**Arabidopsis thaliana At5g25590 (DNA ligase (DUF630 and DUF632))**

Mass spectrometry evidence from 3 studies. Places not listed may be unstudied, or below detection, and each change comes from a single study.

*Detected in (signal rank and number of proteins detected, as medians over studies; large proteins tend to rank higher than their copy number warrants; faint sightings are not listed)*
* seed; #5100 of 7800 (1 study)
* whole plant; #7100 of 10000 (1 study)

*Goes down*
* seeds of Arabidopsis thaliana accession Cvi-0 vs seeds of Arabidopsis thaliana accession Col-0 | Cvi-0 vs Col-0, imbibed seeds, monosomal fraction | 2.6-fold (n=3)